== Ca13, Carbonic anhydrase 13 in Mus musculus ==

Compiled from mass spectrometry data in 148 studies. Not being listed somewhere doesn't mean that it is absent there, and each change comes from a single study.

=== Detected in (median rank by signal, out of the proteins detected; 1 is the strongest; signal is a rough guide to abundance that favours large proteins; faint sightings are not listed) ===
C2C12 cells  no. 1000 of 6100 (2 studies, 870 to 1200)
saliva  no. 700 of 2700 (1 study)
MPC3 cells  no. 680 of 2500 (1 study)
C2C12 myotubes  no. 830 of 3700 (2 studies, 490 to 1200)
paw skin  no. 1200 of 6900 (2 studies, 1200 to 1300)
C2C12 myoblasts  no. 660 of 1700 (1 study)
BV-2 cells  no. 1700 of 8100 (1 study)
glomeruli  no. 2000 of 9700 (1 study)
small intestine  no. 1700 of 6900 (1 study)
jejunum  no. 1800 of 7600 (2 studies, 1200 to 2500)
skin  no. 1500 of 5100 (2 studies, 1200 to 1900)
podocytes  no. 1300 of 3500 (1 study)
skin fibroblasts  no. 1700 of 5400 (1 study)
3T3-L1 adipocytes  no. 1300 of 3000 (1 study)
cochlea  no. 870 of 1300 (1 study)
adipose tissue  no. 2000 of 6500 (1 study)
bone marrow-derived macrophages  no. 2000 of 6200 (8 studies, middle half 1800 to 3000)
nucleus pulposus  no. 1700 of 4300 (1 study)
CLU177 cells  no. 1700 of 4100 (1 study)
back skin  no. 1700 of 3600 (1 study)
forepaw  no. 1700 of 3500 (1 study)
N9 microglia  no. 2400 of 6300 (1 study)
anterior presomitic mesoderm  no. 2600 of 7500 (1 study)
cerebrospinal fluid  no. 1600 of 2800 (1 study)
reticulocytes  no. 1300 of 1900 (1 study)
iKras PDAC cells  no. 2200 of 5100 (1 study)
pluripotent stem cells  no. 2700 of 7000 (1 study)
NIH-3T3 cells  no. 2200 of 4900 (7 studies, 420 to 2900)
cultured microglia  no. 2700 of 7000 (1 study)
calvarial osteoblasts  no. 2300 of 4800 (1 study)
intestine  no. 3000 of 7600 (3 studies, 1100 to 4100)
brown adipose tissue  no. 2500 of 5300 (6 studies, 1900 to 2900)
pericytes  no. 2400 of 5000 (1 study)
stomach  no. 3100 of 7700 (3 studies, 2400 to 4000)
intestinal organoids  no. 2400 of 4600 (3 studies, 1700 to 2800)
gonadal adipose tissue  no. 2800 of 6400 (1 study)
subcutaneous adipose tissue  no. 3300 of 8700 (1 study)
visceral adipose tissue  no. 3400 of 8700 (1 study)
somites  no. 3200 of 7500 (1 study)
submandibular gland  no. 2200 of 3600 (1 study)
J774A.1 cells  no. 2800 of 5900 (1 study)
ileum  no. 2900 of 6100 (1 study)
preosteoclasts  no. 2800 of 5600 (1 study)
immortalized bone marrow-derived macrophages  no. 2500 of 4400 (1 study)
pancreatic cancer organoids  no. 2700 of 5100 (1 study)
AML12 cells  no. 2900 of 5800 (2 studies, 2700 to 3200)
proximal colon  no. 3000 of 5900 (1 study)
subcutaneous white adipose tissue  no. 3300 of 7100 (2 studies, 2800 to 3700)
colon  no. 3800 of 8800 (3 studies, 2700 to 3900)
sciatic nerve  no. 3300 of 6700 (4 studies, 2900 to 3800)
cortical astrocytes  no. 3300 of 6500 (1 study)
B16 cells  no. 3100 of 5600 (1 study)
cancer-associated fibroblasts  no. 3100 of 5500 (1 study)
large intestine  no. 3600 of 7300 (1 study)
posterior presomitic mesoderm  no. 3600 of 7400 (1 study)
RAW264.7 cells  no. 2900 of 4900 (3 studies, 1400 to 3100)
epididymal white adipose tissue  no. 3300 of 6200 (3 studies, 2700 to 3900)
small intestine epithelium  no. 2800 of 4200 (2 studies, 2400 to 3100)
glomerulus  no. 3100 of 5100 (2 studies, 2900 to 3200)
embryonic fibroblasts  no. 3600 of 6900 (11 studies, middle half 2500 to 4500)
embryonic stem cells  no. 3200 of 5600 (7 studies, 1400 to 4400)
intestinal epithelial cells  no. 3700 of 7300 (1 study)
pancreatic cancer cells  no. 3800 of 7100 (1 study)
primary myoblasts  no. 3200 of 5000 (2 studies, 2700 to 3700)
kidney glomerulus  no. 4300 of 8800 (1 study)
MEF cells  no. 3300 of 5100 (1 study)
tenocytes  no. 3600 of 6200 (1 study)
gonadal white adipocytes  no. 4000 of 7600 (1 study)
muscle stem cells  no. 3900 of 6900 (1 study)
E0771 cells  no. 3700 of 6000 (1 study)
mast cells  no. 3900 of 6600 (1 study)
distal colon  no. 3800 of 6000 (1 study)
spinal cord macrophages  no. 4500 of 8400 (1 study)
mIMCD3 cells  no. 3700 of 5400 (1 study)
dorsal root ganglion  no. 4700 of 8800 (2 studies, 4600 to 4700)
hippocampus  no. 4200 of 6800 (1 study)
CGR8 cells  no. 3900 of 6000 (1 study)
liver sinusoidal endothelial cells  no. 4300 of 6500 (1 study)
spleen  no. 5000 of 8100 (3 studies, 4000 to 5100)
IMG microglial cells  no. 5200 of 8100 (1 study)
lung  no. 5000 of 7400 (4 studies, 2500 to 6000)
colon epithelial cells  no. 5100 of 7700 (1 study)

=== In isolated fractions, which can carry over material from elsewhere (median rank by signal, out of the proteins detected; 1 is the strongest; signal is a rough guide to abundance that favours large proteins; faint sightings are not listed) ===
dental epithelium, nucleus  no. 240 of 2000 (1 study)
C2C12 cells, cytoplasm  no. 940 of 6900 (1 study)

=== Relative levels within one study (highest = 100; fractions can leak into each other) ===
podocytes 100
BV-2 cells 100, cultured microglia 39
stomach 100, subcutaneous white adipose tissue 82, gonadal adipose tissue 77, large intestine 60, down to small intestine 27
paw skin 100, sciatic nerve 25, dorsal root ganglion 14, dorsal spinal cord 5

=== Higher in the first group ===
trametinib plus nintedanib (3 days) vs untreated [secreted proteins in concentrated culture supernatant of mouse 9091 pancreatic cancer cells]: 1.7× (n=3)
trametinib plus nintedanib (7 days) vs untreated [secreted proteins in concentrated culture supernatant of mouse 9091 pancreatic cancer cells]: 1.5× (n=3)
LPS + IL-4 stimulation vs naive [primary B cells from mouse lymph nodes, activated in culture]: quantified only in LPS + IL-4 (n=3)
LPS (24 h) vs untreated, wild type [bone marrow-derived macrophages from mice]: 3.5× (n=3)
LPS (48 h) vs untreated, wild type [bone marrow-derived macrophages from mice]: 3.4× (n=3)
M1 polarisation vs M0, wild-type macrophages [conditioned medium (secretome) of cultured wild-type mouse bone marrow-derived macrophages]: 3× (n=4)
M1 polarisation vs M0, c-Rel knockout macrophages [conditioned medium (secretome) of cultured c-Rel knockout mouse bone marrow-derived macrophages]: 2.7× (n=4)
LPS (10 ng/ml, 24 h) vs untreated [bone marrow-derived macrophages differentiated in vitro with M-CSF from C57BL/6J mice]: 2.6× (n=4)
PGN4.9 nanoadjuvant vs no nanoadjuvant, in IL-4-polarised macrophages [bone marrow-derived macrophages from C57BL/6 mice differentiated in culture with M-CSF]: 2.9× (n=3)
FOXK1 overexpression vs empty vector, both activated with CD3/CD28 for 48 h [primary CD4+ T cells from mice transduced with a Foxk1 vector vs primary CD4+ T cells from mice transduced with an empty vector]: 2× (n=4)
day 3 vs day 0 of reprogramming, wild-type [mouse embryonic fibroblasts and early iPSC colonies during reprogramming with Yamanaka factors]: 2.2× (n=3)
day 3 vs day 0 of reprogramming, CYLD-deficient [mouse embryonic fibroblasts and early iPSC colonies during reprogramming with Yamanaka factors]: 1.5× (n=3)
Clpp knockout vs control, both with non-targeting siRNA [immortalized mouse embryonic fibroblasts]: 3× (n=3)
Clpp knockout plus Lonp1 knockdown vs control [immortalized mouse embryonic fibroblasts]: 2.8× (n=3)
2i + LIF medium vs serum + LIF medium [46C mouse embryonic stem cells]: 1.6× (n=2)
Elp3 knockout vs control, both DMSO [mouse EPP2 pancreatic cancer cells with doxycycline-induced Cas9]: 1.8× (n=5)
Ctu1 knockout vs control, both with 50 nM rapamycin [mouse EPP2 pancreatic cancer cells with doxycycline-induced Cas9]: 3.3× (n=5)
Elp3 knockout vs control, both with 50 nM rapamycin [mouse EPP2 pancreatic cancer cells with doxycycline-induced Cas9]: 4.1× (n=5)
50 nM rapamycin (40 h) vs DMSO in Ctu1 knockout cells [mouse EPP2 pancreatic cancer cells with doxycycline-induced Cas9]: 1.7× (n=5)
50 nM rapamycin (40 h) vs DMSO in Elp3 knockout cells [mouse EPP2 pancreatic cancer cells with doxycycline-induced Cas9]: 1.7× (n=5)
LPS (24 h) vs untreated, in wild type cells [immortalized adult-derived mouse microglial (IMG) cells]: 3.9× (n=3)
LPS (24 h) vs untreated, in Kdm5b knockout cells [immortalized adult-derived mouse microglial (IMG) cells]: 3.8× (n=3)
Pam3CSK4 (100 ng/mL, 6 h) vs untreated [immortalized bone-marrow-derived macrophages from mice]: 3.5× (n=3)
extracellular Kdo2-lipid A (1 ng/mL, 24 h) vs untreated [immortalized bone-marrow-derived macrophages from mice]: 2.9× (n=3)
Pam3CSK4 priming then transfected Kdo2-lipid A vs untreated [immortalized bone-marrow-derived macrophages from mice]: 4.3× (n=3)
Pam3CSK4 priming then transfected lipid IVa vs untreated [immortalized bone-marrow-derived macrophages from mice]: 2.6× (n=3)
LPS (6 h) vs untreated [immortalized mouse macrophages (wild type)]: 2.4× (n=3)
LPS (24 h) vs untreated [immortalized mouse macrophages (wild type)]: 5.8× (n=3)
LPS (6 h) vs untreated, in MARCKS knockout cells [immortalized mouse macrophages with CRISPR MARCKS knockout]: 4.9× (n=3)
LPS (24 h) vs untreated, in MARCKS knockout cells [immortalized mouse macrophages with CRISPR MARCKS knockout]: 7.3× (n=3)
differentiated enterocyte-like state (Wnt inhibition with IWP-2) vs crypt-like state (Wnt stimulation with CHIR99021) [mini-gut organoids grown from mouse Lgr5+ intestinal stem cells in Matrigel]: 1.8× (n=3)
differentiated (Wnt inhibition, IWP-2) vs crypt-like (Wnt stimulation, CHIR99021) [mini-gut organoids grown in Matrigel from mouse Lgr5+ intestinal stem cells]: 1.8× (n=3)
4-OHT-induced Cdk8 deletion (Cdk8/19 knockout) vs ethanol vehicle [small intestinal organoids from VillinCreER T2 Cdk8 flox/flox Cdk19 knockout mice]: 2.1× (n=3)
liver-specific Uox knockout vs control [kidney of mice with hepatocyte-specific Uox deletion and control mice]: 2× (n=6)
CDAHFD vs regular chow [liver of mice]: quantified only in CDAHFD (n=6)
CCl4 vs olive oil control [liver of male C57BL/6 mice]: 2.5× (n=3)
hepatocyte-specific Atg7 knockout vs control [cytoplasmic fraction of livers from 3-month-old C57BL/6 mice]: 13×
hepatocyte Atg7 knockout with p62 S351A vs control [cytoplasmic fraction of livers from 3-month-old C57BL/6 mice]: 5.5×
bleomycin (21 days) vs PBS, in wild type [lung of adult C57BL/6J mice]: 1.8× (n=3)
Neisseria OMVs (50 µg/mL, 24 h) vs PBS [mouse macrophages in culture]: 7.8× (n=3)
LPS (100 ng/ml, 24 h) vs untrained [macrophages differentiated in culture from mouse Hoxb8 progenitors with M-CSF]: 3.8× (n=4)
poly(I:C) (10 µg/ml, 24 h) vs untrained [macrophages differentiated in culture from mouse Hoxb8 progenitors with M-CSF]: 3.7× (n=4)
IL-4 and IL-33 vs untreated [cultured primary mouse mast cells]: 2× (n=4)
IgE, IL-4 and IL-33 vs untreated [cultured primary mouse mast cells]: 2.3× (n=4)
CpG vs mock [MutuDC dendritic cell line from mouse]: quantified only in CpG (n=3)
IFN-γ and LPS (24 h) vs untreated [mouse RAW264.7 macrophage cell line]: 2.8× (n=3, technical repeats)
LPS vs untreated, in ROSA control knockout cells [RAW264.7-Dox-Cas9 mouse macrophage cells with Cas9 induced by doxycycline]: 1.7× (n=3)
14-week-old vs 4-week-old females [sciatic nerve of C57BL/6J mice]: 2.1× (n=3)

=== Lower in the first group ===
rapamycin vs no rapamycin, both with anti-IgM + anti-CD40 + IL-4 [primary B cells from mouse lymph nodes, activated in culture]: quantified only in IgM+CD40+IL-4 (n=3)
GATA-2 -77 enhancer mutant vs wild type [FACS-sorted blood progenitor cells from mice]: 1.7× (n=3)
LPS plus dexamethasone vs LPS alone (24 h) [bone marrow-derived macrophages differentiated in vitro with M-CSF from C57BL/6J mice]: 1.7× (n=4)
insulin (10 nM, 6 h) vs untreated [conditioned serum-free medium of differentiated C2C12 myotubes]: 1.7× (n=5)
neonatal vs normal-hearing adult [cochleae of male BALB/c mice vs cochleae of adult male BALB/c mice]: quantified only in Normal adult (n=3)
CYLD-deficient vs wild-type, day 3 of reprogramming [mouse embryonic fibroblasts and early iPSC colonies during reprogramming with Yamanaka factors]: 1.6× (n=3)
CYLD-deficient vs wild-type, day 4 of reprogramming [mouse embryonic fibroblasts and early iPSC colonies during reprogramming with Yamanaka factors]: 1.8× (n=3)
24 h of epiblast-like cell induction vs untreated [mouse embryonic stem cells (E14TG2a) differentiated towards epiblast-like cells]: 2.1× (n=4)
48 h of epiblast-like cell induction vs untreated [mouse embryonic stem cells (E14TG2a) differentiated towards epiblast-like cells]: 4.9× (n=4)
72 h of epiblast-like cell induction vs untreated [mouse embryonic stem cells (E14TG2a) differentiated towards epiblast-like cells]: 3.2× (n=4)
serum/LIF steady state vs 2iL ground state [mouse E14Tg2a embryonic stem cells]: quantified only in 2iL ground state (n=3)
epiblast-like stem cells (72 h) vs 2iL ground state [mouse E14Tg2a embryonic stem cells]: quantified only in 2iL ground state (n=3)
2iL to serum/LIF for 3 days vs 2iL [mouse E14Tg2a embryonic stem cells]: quantified only in 2iL ground state (n=3)
2iL to serum/LIF for 7 days vs 2iL [mouse E14Tg2a embryonic stem cells]: 7.9× (n=3)
XO vs XX wild type [female 1.8 XX mouse embryonic stem cells]: 1.9× (n=6)
Klhl13 and Dusp9 heterozygous deletion vs XX wild type [female 1.8 XX mouse embryonic stem cells]: 1.7× (n=6)
epiblast-like cells (48 h differentiation) vs naive embryonic stem cells, both wild type [epiblast-like cells differentiated for 48 h from mouse J1 embryonic stem cells vs naive mouse J1 embryonic stem cells cultured in 2i/LIF]: 2× (n=3)
120 h vs 0 h [mouse embryonic stem cell-derived gastruloids]: quantified only in 0 h (n=3)
CCDC134 knockout vs control sgRen [Hoxb8-immortalized myeloid progenitors from C57BL/6 mice differentiated into macrophages in culture]: 1.9× (n=4)
extracellular lipid IVa vs extracellular Kdo2-lipid A (1 ng/mL, 24 h) [immortalized bone-marrow-derived macrophages from mice]: 2.8× (n=3)
wild-type Citrobacter rodentium infection vs uninfected [intestinal epithelial cells isolated from the colon of mice]: 1.5× (n=2)
NPLC0393 vs no NPLC0393, both with CCl4 [liver of male C57BL/6 mice]: 1.6× (n=3)
p62 T352A knock-in vs p62 wild type, both with hepatocyte Atg7 knockout [cytoplasmic fraction of livers from 3-month-old C57BL/6 mice]: 3.5×
fluvastatin pre-treatment vs none, both LPS + IL-4 in normal medium [splenic B cells from adult C57BL/6J mice]: 1.7× (n=4)

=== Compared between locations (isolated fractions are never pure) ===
MoVes vs large EVs [extracellular vesicles from mouse 4T1 breast cancer cells]: 1.8× lower (n=3)
distal vs proximal colon epithelium [Mus musculus]: 2× lower (n=4)
podocytes vs endothelial cells [Mus musculus]: quantified only in podocyte (n=5)

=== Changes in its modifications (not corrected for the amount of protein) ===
S5 phosphorylation (Q9D6N1): Fgfr2 lacking exon 18 fused to Bicc1 vs full-length Fgfr2 fused to Bicc1 [mouse NMuMG mammary epithelial cells stably expressing the indicated construct]: 1.7× lower (n=3)